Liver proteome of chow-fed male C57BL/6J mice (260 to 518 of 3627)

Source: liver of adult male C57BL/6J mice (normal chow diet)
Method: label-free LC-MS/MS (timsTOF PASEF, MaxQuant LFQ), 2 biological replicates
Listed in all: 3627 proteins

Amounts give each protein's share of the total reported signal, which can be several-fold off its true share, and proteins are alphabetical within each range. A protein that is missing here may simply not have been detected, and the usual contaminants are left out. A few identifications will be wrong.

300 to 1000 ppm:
gene name	name
Aars1	Alanine--tRNA ligase, cytoplasmic
Abcb11	Bile salt export pump
Acaa1a	3-ketoacyl-CoA thiolase A, peroxisomal
Acaca	Acetyl-CoA carboxylase 1
Acad11	Acyl-CoA dehydrogenase family member 11
Acad8	Isobutyryl-CoA dehydrogenase, mitochondrial
Acot1	Acyl-coenzyme A thioesterase 1
Acox2	Peroxisomal acyl-coenzyme A oxidase 2
Acsl5	Long-chain-fatty-acid--CoA ligase 5
Acsm5	Acyl-coenzyme A synthetase ACSM5, mitochondrial
Agxt	Alanine--glyoxylate aminotransferase
Agxt2	Alanine--glyoxylate aminotransferase 2, mitochondrial
Alad	Delta-aminolevulinic acid dehydratase
Aldh1b1	Aldehyde dehydrogenase X, mitochondrial
Aldh5a1	Succinate-semialdehyde dehydrogenase, mitochondrial
Aldoa	Fructose-bisphosphate aldolase A
Amacr	Alpha-methylacyl-CoA racemase
Amdhd1	Probable imidazolonepropionase
Anxa5	Annexin A5
Apob	Apolipoprotein B-100
Apoe	Apolipoprotein E
Arhgdia	Rho GDP-dissociation inhibitor 1
Aspdh	Aspartate dehydrogenase domain-containing protein
Atp11c	Phospholipid-transporting ATPase 11C
Atp5f1d	ATP synthase F(1) complex subunit delta, mitochondrial
Atp5me	ATP synthase F(0) complex subunit e, mitochondrial
Atp5mg	ATP synthase F(0) complex subunit g, mitochondrial
Atp5pb	ATP synthase peripheral stalk subunit b, mitochondrial
Baat	Bile acid-CoA:amino acid N-acyltransferase
Bckdha	2-oxoisovalerate dehydrogenase subunit alpha, mitochondrial
Blvrb	Flavin reductase (NADPH)
Cacna1d	Voltage-dependent L-type calcium channel subunit alpha-1D
Canx	Calnexin
Cbs	Cystathionine beta-synthase
Cct2	T-complex protein 1 subunit beta
Cct3	T-complex protein 1 subunit gamma
Cct5	T-complex protein 1 subunit epsilon
Cct8	T-complex protein 1 subunit theta
Ces1	Liver carboxylesterase 1
Ces2a	Pyrethroid hydrolase Ces2a
Ces2e	Pyrethroid hydrolase Ces2e
Ces3b	Carboxylesterase 3B
Cfl1	Cofilin-1
Chdh	Choline dehydrogenase, mitochondrial
Cmbl	Carboxymethylenebutenolidase homolog
Comt	Catechol O-methyltransferase
Copa	Coatomer subunit alpha
Copb1	Coatomer subunit beta
Cox5a	Cytochrome c oxidase subunit 5A, mitochondrial
Cox5b	Cytochrome c oxidase subunit 5B, mitochondrial
Cox6a1	Cytochrome c oxidase subunit 6A1, mitochondrial
Cox6b1	Cytochrome c oxidase subunit 6B1
Cpt1a	Carnitine O-palmitoyltransferase 1, liver isoform
Cpt2	Carnitine O-palmitoyltransferase 2, mitochondrial
Cryz	Quinone oxidoreductase
Cs	Citrate synthase, mitochondrial
Ctsb	Cathepsin B
Ctsd	Cathepsin D
Cyb5b	Cytochrome b5 type B
Cyc1	Cytochrome c1, heme protein, mitochondrial
Cyp1a2	Cytochrome P450 1A2
Cyp2a12	Cytochrome P450 2A12
Cyp2a5/Cyp2a4	Cytochrome P450 2A5
Cyp2c54	Cytochrome P450 2C54
Cyp2d9	Cytochrome P450 2D9
Cyp2e1	Cytochrome P450 2E1
Dars1	Aspartate--tRNA ligase, cytoplasmic
Dbt	Lipoamide acyltransferase component of branched-chain alpha-keto acid dehydrogenase complex, mitochondrial
Ddah1	N(G),N(G)-dimethylarginine dimethylaminohydrolase 1
Ddost	Dolichyl-diphosphooligosaccharide--protein glycosyltransferase 48 kDa subunit
Dhrs4	Dehydrogenase/reductase SDR family member 4
Dlat	Dihydrolipoyllysine-residue acetyltransferase component of pyruvate dehydrogenase complex, mitochondrial
Dlst	Dihydrolipoyllysine-residue succinyltransferase component of 2-oxoglutarate dehydrogenase complex, mitochondrial
Dpp4	Dipeptidyl peptidase 4
Dpyd	Dihydropyrimidine dehydrogenase [NADP(+)]
Dstn	Destrin
Dync1h1	Cytoplasmic dynein 1 heavy chain 1
Ech1	Delta(3,5)-Delta(2,4)-dienoyl-CoA isomerase, mitochondrial
Eci2	Enoyl-CoA delta isomerase 2
Eef1d	Elongation factor 1-delta
Eef1g	Elongation factor 1-gamma
Eif4a1	Eukaryotic initiation factor 4A-I
Eppk1	Epiplakin
Eprs1	Bifunctional glutamate/proline--tRNA ligase
Ethe1	Persulfide dioxygenase ETHE1, mitochondrial
Fdps	Farnesyl pyrophosphate synthase
Fgg	Fibrinogen gamma chain
Fmo1	Flavin-containing monooxygenase 1
Fn1	Fibronectin
Fth1	Ferritin heavy chain
Galm	Galactose mutarotase
Ganab	Neutral alpha-glucosidase AB
Gatd3	Glutamine amidotransferase-like class 1 domain-containing protein 3, mitochondrial
Gc	Vitamin D-binding protein
Gcat	2-amino-3-ketobutyrate coenzyme A ligase, mitochondrial
Gckr	Glucokinase regulatory protein
Gclc	Glutamate--cysteine ligase catalytic subunit
Gk	Glycerol kinase
Gldc	Glycine dehydrogenase (decarboxylating), mitochondrial
Gls2	Glutaminase liver isoform, mitochondrial
Gm4952	Glycine N-acyltransferase-like protein
Gpt2	Alanine aminotransferase 2
Gstk1	Glutathione S-transferase kappa 1
Gstm2	Glutathione S-transferase Mu 2
Gstm3	Glutathione S-transferase Mu 3
Gsto1	Glutathione S-transferase omega-1
Gstt1	Glutathione S-transferase theta-1
Gulo	L-gulonolactone oxidase
Gys2	Glycogen [starch] synthase, liver
H3-3a/H3c2/H3c1/…	Histone H3.3
H6pd	GDH/6PGL endoplasmic bifunctional protein
Hadh	Hydroxyacyl-coenzyme A dehydrogenase, mitochondrial
Hagh	Hydroxyacylglutathione hydrolase, mitochondrial
Hibadh	3-hydroxyisobutyrate dehydrogenase, mitochondrial
Hibch	3-hydroxyisobutyryl-CoA hydrolase, mitochondrial
Hint1	Adenosine 5'-monophosphoramidase HINT1
Hint2	Adenosine 5'-monophosphoramidase HINT2
Hmgb1	High mobility group protein B1
Hmgcl	Hydroxymethylglutaryl-CoA lyase, mitochondrial
Hnrnpa3	Heterogeneous nuclear ribonucleoprotein A3
Hnrnpk	Heterogeneous nuclear ribonucleoprotein K
Hnrnpu	Heterogeneous nuclear ribonucleoprotein U
Hnrnpul1	Heterogeneous nuclear ribonucleoprotein U-like protein 1
Hoga1	4-hydroxy-2-oxoglutarate aldolase, mitochondrial
Hsd17b10	3-hydroxyacyl-CoA dehydrogenase type-2
Hsd17b13	17-beta-hydroxysteroid dehydrogenase 13
Hsd3b5	NADPH-dependent 3-keto-steroid reductase Hsd3b5
Hspa4	Heat shock 70 kDa protein 4
Hspg2	Basement membrane-specific heparan sulfate proteoglycan core protein
Hyou1	Hypoxia up-regulated protein 1
Immt	MICOS complex subunit Mic60
Isoc2a	Isochorismatase domain-containing protein 2A
Keg1	Glycine N-acyltransferase-like protein Keg1
Kmo	Kynurenine 3-monooxygenase
Kyat3	Kynurenine--oxoglutarate transaminase 3
Kynu	Kynureninase
Lactb2	Endoribonuclease LACTB2
Lgals9	Galectin-9
Lman1	Protein ERGIC-53
Lmna	Prelamin-A/C
Lonp1	Lon protease homolog, mitochondrial
Lrp1	Prolow-density lipoprotein receptor-related protein 1
Lrpprc	Leucine-rich PPR motif-containing protein, mitochondrial
Lta4h	Leukotriene A-4 hydrolase
Mccc1	Methylcrotonoyl-CoA carboxylase subunit alpha, mitochondrial
Mccc2	Methylcrotonoyl-CoA carboxylase beta chain, mitochondrial
Mif	Macrophage migration inhibitory factor
Mmut	Methylmalonyl-CoA mutase, mitochondrial
Mpst	3-mercaptopyruvate sulfurtransferase
Msra	Mitochondrial peptide methionine sulfoxide reductase
Mtarc1	Mitochondrial amidoxime-reducing component 1
Mtch2	Mitochondrial carrier homolog 2
Mtco2	Cytochrome c oxidase subunit 2
Mup2	Major urinary protein 2
Mup20	Major urinary protein 20
Mvp	Major vault protein
Mybbp1a	Myb-binding protein 1A
Ndufa4	Cytochrome c oxidase subunit NDUFA4
Ndufb10	NADH dehydrogenase [ubiquinone] 1 beta subcomplex subunit 10
Ndufs3	NADH dehydrogenase [ubiquinone] iron-sulfur protein 3, mitochondrial
Ndufv1	NADH dehydrogenase [ubiquinone] flavoprotein 1, mitochondrial
Ndufv2	NADH dehydrogenase [ubiquinone] flavoprotein 2, mitochondrial
Nherf1	Na(+)/H(+) exchange regulatory cofactor NHE-RF1
Nipsnap1	Protein NipSnap homolog 1
Nit2	Omega-amidase NIT2
Nudt7	Peroxisomal coenzyme A diphosphatase NUDT7
Oat	Ornithine aminotransferase, mitochondrial
Ogdh	2-oxoglutarate dehydrogenase complex component E1
Oplah	5-oxoprolinase
Pa2g4	Proliferation-associated protein 2G4
Pabpc1	Polyadenylate-binding protein 1
Papss2	Bifunctional 3'-phosphoadenosine 5'-phosphosulfate synthase 2
Park7	Parkinson disease protein 7 homolog
Pcbd1	Pterin-4-alpha-carbinolamine dehydratase
Pcbp1	Poly(rC)-binding protein 1
Pccb	Propionyl-CoA carboxylase beta chain, mitochondrial
Pdha1	Pyruvate dehydrogenase E1 component subunit alpha, somatic form, mitochondrial
Pdhb	Pyruvate dehydrogenase E1 component subunit beta, mitochondrial
Pdia5	Protein disulfide-isomerase A5
Pdia6	Protein disulfide-isomerase A6
Pecr	Peroxisomal trans-2-enoyl-CoA reductase
Pfn1	Profilin-1
Pgrmc1	Membrane-associated progesterone receptor component 1
Phb2	Prohibitin-2
Phyh	Phytanoyl-CoA dioxygenase, peroxisomal
Pipox	Peroxisomal sarcosine oxidase
Plec	Plectin
Pls3	Plastin-3
Pnp	Purine nucleoside phosphorylase
Ppib	Peptidyl-prolyl cis-trans isomerase B
Prdx2	Peroxiredoxin-2
Prdx3	Thioredoxin-dependent peroxide reductase, mitochondrial
Prdx4	Peroxiredoxin-4
Prdx5	Peroxiredoxin-5, mitochondrial
Prodh	Proline dehydrogenase 1, mitochondrial
Psma1	Proteasome subunit alpha type-1
Psma5	Proteasome subunit alpha type-5
Psma6	Proteasome subunit alpha type-6
Psmb1	Proteasome subunit beta type-1
Psmd2	26S proteasome non-ATPase regulatory subunit 2
Psme1	Proteasome activator complex subunit 1
Pter	N-acetyltaurine hydrolase
Q91V76	Ester hydrolase C11orf54 homolog
Qprt	Nicotinate-nucleotide pyrophosphorylase [carboxylating]
Rdx	Radixin
Rnh1	Ribonuclease inhibitor
Rpl12	Large ribosomal subunit protein uL11
Rpl17	Large ribosomal subunit protein uL22
Rpl23	Large ribosomal subunit protein uL14
Rpl23a	Large ribosomal subunit protein uL23
Rpl3	Large ribosomal subunit protein uL3
Rpl4	Large ribosomal subunit protein uL4
Rpl5	Large ribosomal subunit protein uL18
Rplp0	Large ribosomal subunit protein uL10
Rpn2	Dolichyl-diphosphooligosaccharide--protein glycosyltransferase subunit 2
Rps12	Small ribosomal subunit protein eS12
Rps14	Small ribosomal subunit protein uS11
Rps18	Small ribosomal subunit protein uS13
Rps2	Small ribosomal subunit protein uS5
Rps3	Small ribosomal subunit protein uS3
Rps3a	Small ribosomal subunit protein eS1
Rps4x	Small ribosomal subunit protein eS4
Rps8	Small ribosomal subunit protein eS8
Sar1b	Small COPII coat GTPase SAR1B
Sds	L-serine dehydratase/L-threonine deaminase
Sec14l4	SEC14-like protein 4
Sec23a	Protein transport protein Sec23A
Sec31a	Protein transport protein Sec31A
Selenbp1	Methanethiol oxidase
Serpina3k	Serine protease inhibitor A3K
Shmt2	Serine hydroxymethyltransferase, mitochondrial
Slc25a1	Tricarboxylate transport protein, mitochondrial
Slc25a3	Solute carrier family 25 member 3
Slc33a1	Acetyl-coenzyme A transporter 1
Sptbn1	Spectrin beta chain, non-erythrocytic 1
Stard10	START domain-containing protein 10
Stip1	Stress-induced-phosphoprotein 1
Sucla2	Succinate--CoA ligase [ADP-forming] subunit beta, mitochondrial
Suox	Sulfite oxidase, mitochondrial
Tars1	Threonine--tRNA ligase 1, cytoplasmic
Tcp1	T-complex protein 1 subunit alpha
Tgm2	Protein-glutamine gamma-glutamyltransferase 2
Tln1	Talin-1
Tmt1b	Thiol S-methyltransferase TMT1B
Trap1	Heat shock protein 75 kDa, mitochondrial
Ttc38	Tetratricopeptide repeat protein 38
Txn	Thioredoxin
Txndc5	Thioredoxin domain-containing protein 5
Ugt2a3	UDP-glucuronosyltransferase 2A3
Upb1	Beta-ureidopropionase
Uqcrb	Cytochrome b-c1 complex subunit 7
Urah	5-hydroxyisourate hydrolase
Vars1	Valine--tRNA ligase
Vcl	Vinculin
Vim	Vimentin
Vwa8	von Willebrand factor A domain-containing protein 8
Wdr1	WD repeat-containing protein 1
Xdh	Xanthine dehydrogenase/oxidase
Ywhaz	14-3-3 protein zeta/delta